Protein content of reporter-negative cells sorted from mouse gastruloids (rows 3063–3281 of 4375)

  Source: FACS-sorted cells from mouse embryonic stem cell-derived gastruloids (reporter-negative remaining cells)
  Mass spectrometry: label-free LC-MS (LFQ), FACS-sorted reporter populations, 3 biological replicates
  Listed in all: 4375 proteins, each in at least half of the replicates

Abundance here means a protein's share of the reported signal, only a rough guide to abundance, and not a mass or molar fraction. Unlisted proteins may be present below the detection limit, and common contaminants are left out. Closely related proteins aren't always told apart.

  Znf281: 16 ppm
  Trub1: 16 ppm
  Galnt1: 16 ppm
  Mical1: 16 ppm
  Vamp7: 16 ppm
  Ndufs5: 16 ppm
  Mrps33: 16 ppm
  Pnkp: 16 ppm
  Tfb1m: 16 ppm
  Tead1: 16 ppm
  Elovl5: 16 ppm
  Fth1: 16 ppm
  Fbxo21: 16 ppm
  Paox: 16 ppm
  Ddx31: 16 ppm
  Arf6: 16 ppm
  Fnbp1l: 16 ppm
  Znf428: 16 ppm
  Cnn2: 16 ppm
  Fastkd2: 15 ppm
  Mrps2: 15 ppm
  Sh3pxd2b: 15 ppm
  Rpusd2: 15 ppm
  Fbxw11: 15 ppm
  Polr3b: 15 ppm
  Guf1: 15 ppm
  Abi1: 15 ppm
  Mov10: 15 ppm
  Lrrc57: 15 ppm
  Phc1: 15 ppm
  Znf22: 15 ppm
  Tram1: 15 ppm
  Arpc5l: 15 ppm
  Myo9b: 15 ppm
  Vma22: 15 ppm
  Rfx3: 15 ppm
  Scrn2: 15 ppm
  Rprd1a: 15 ppm
  Ldah: 15 ppm, seen in 2 of 3
  Osbpl11: 15 ppm
  Tmed5: 15 ppm
  Arl6: 15 ppm
  Mettl2: 15 ppm
  Osbpl9: 15 ppm
  Ergic3: 15 ppm
  Ak3: 15 ppm
  Elp5: 15 ppm
  Sall1: 15 ppm
  Ovca2: 15 ppm
  Ndufb4: 15 ppm
  Mthfd2: 15 ppm
  Stk39: 15 ppm
  Wwp2: 15 ppm
  Etfdh: 15 ppm
  Mtco1: 15 ppm
  Pex19: 15 ppm
  Osbp: 15 ppm
  Anln: 15 ppm
  Tcf25: 15 ppm
  Rwdd1: 15 ppm
  Sqstm1: 15 ppm
  Mvk: 15 ppm
  Gcc2: 15 ppm
  Cbr4: 15 ppm
  Fbxw8: 15 ppm
  Engase: 15 ppm
  Tubgcp4: 15 ppm
  Heatr5b: 15 ppm
  Hypk: 15 ppm
  Gtf3c2: 15 ppm
  Mylk: 15 ppm
  Rbis: 15 ppm
  Vps16: 15 ppm
  Kifbp: 15 ppm
  Mrpl28: 15 ppm
  Smtnl2: 15 ppm
  Arxes2/Arxes1: 15 ppm
  Naf1: 15 ppm
  Nt5c: 15 ppm
  Mta3: 15 ppm
  Pclaf: 15 ppm
  Gna13: 15 ppm
  Gdpd1: 15 ppm
  Rbm6: 15 ppm
  Mphosph6: 15 ppm
  Nck1: 15 ppm
  Arfgef2: 15 ppm
  Brd1: 15 ppm
  Ppil3: 15 ppm
  Pip4k2b: 15 ppm
  Xpnpep3: 15 ppm
  Ptdss2: 15 ppm
  Gcdh: 14 ppm
  Uqcc1: 14 ppm
  Kbtbd8: 14 ppm
  Nsmce3: 14 ppm
  Wdfy1: 14 ppm
  Cetn3: 14 ppm
  Tbcc: 14 ppm
  Hexim1: 14 ppm
  Gpx7: 14 ppm
  Ttc1: 14 ppm, seen in 2 of 3
  Adam10: 14 ppm
  Acap2: 14 ppm
  Rai1: 14 ppm
  Strn: 14 ppm
  Ptprf: 14 ppm
  Fancd2: 14 ppm
  Pcbp3: 14 ppm
  Golph3: 14 ppm
  Mbtd1: 14 ppm
  Lsr: 14 ppm
  Zyg11b: 14 ppm
  Pqbp1: 14 ppm
  Psme3ip1: 14 ppm
  Gemin2: 14 ppm, seen in 2 of 3
  Tarbp1: 14 ppm
  Lrp1: 14 ppm
  Tcea3: 14 ppm
  Haus3: 14 ppm
  Txnrd3: 14 ppm
  Ncapg2: 14 ppm
  Rbm38/Rbm24: 14 ppm
  Mga: 14 ppm
  Brcc3: 14 ppm
  Grb7: 14 ppm
  Cdk12: 14 ppm
  Ciao1: 14 ppm
  Cstf2t: 14 ppm
  Smap: 14 ppm
  Ei24: 14 ppm
  Wdr89: 14 ppm
  Cttnbp2nl: 14 ppm, seen in 2 of 3
  Bud13: 14 ppm
  Rock1: 14 ppm
  Arhgap17: 14 ppm
  Rrp8: 14 ppm
  Podxl: 14 ppm
  Pex5: 14 ppm
  Palm: 14 ppm
  Stk38: 14 ppm
  Ppp6r2: 14 ppm
  Emc3: 14 ppm
  Fndc3a: 14 ppm
  Lamc1: 14 ppm
  Rnf214: 14 ppm
  Dpm3: 14 ppm
  Sec16a: 14 ppm
  Apoo: 14 ppm
  Bak1: 14 ppm
  Racgap1: 14 ppm
  Gpaa1: 14 ppm
  Mphosph8: 14 ppm
  Pak4: 14 ppm
  Apaf1: 14 ppm
  Uba5: 14 ppm
  Phf10: 14 ppm
  Mrpl48: 14 ppm
  Mprip: 14 ppm
  Dnajb12: 14 ppm
  Kat8: 14 ppm
  Rcn2: 14 ppm
  Npc1: 14 ppm
  Babam1: 14 ppm
  Stx5: 14 ppm
  Nova2/Nova1: 14 ppm
  Mtch1: 14 ppm
  Rnf20: 14 ppm
  Akr1e2: 14 ppm
  Setdb1: 14 ppm
  Ift22: 14 ppm
  Mtcl1: 14 ppm
  Psap: 13 ppm
  Galnt2: 13 ppm
  Jpt1: 13 ppm
  Fbxl19: 13 ppm
  Usp28: 13 ppm
  Taf10: 13 ppm
  Tspan6: 13 ppm
  Ddrgk1: 13 ppm
  Rabep1: 13 ppm
  Dmap1: 13 ppm
  Man2b1: 13 ppm
  Rufy3: 13 ppm
  Nectin2: 13 ppm
  Acad11: 13 ppm
  Syngr2: 13 ppm, seen in 2 of 3
  Lgals1: 13 ppm
  Mccc1: 13 ppm
  Tfe3: 13 ppm
  Srpk2: 13 ppm
  Ormdl3: 13 ppm
  Fhl3: 13 ppm
  Topbp1: 13 ppm
  Irf2bp1: 13 ppm
  Rbmx: 13 ppm
  Vps13c: 13 ppm
  Anxa2: 13 ppm
  E2f4: 13 ppm
  Brox: 13 ppm
  Ints14: 13 ppm
  Nme4: 13 ppm
  Wasf2: 13 ppm
  Fpgs: 13 ppm
  Ranbp9: 13 ppm
  Ndufs7: 13 ppm
  Pom121: 13 ppm
  Tmed1: 13 ppm
  Cmas: 13 ppm
  Hoxb1: 13 ppm
  Abhd12: 13 ppm
  Arl6ip5: 13 ppm
  Atpaf1: 13 ppm
  Vps45: 13 ppm
  Ccdc9: 13 ppm
  Castor1: 13 ppm
  Rcn3: 13 ppm
  Cep97: 13 ppm
  Rabl6: 13 ppm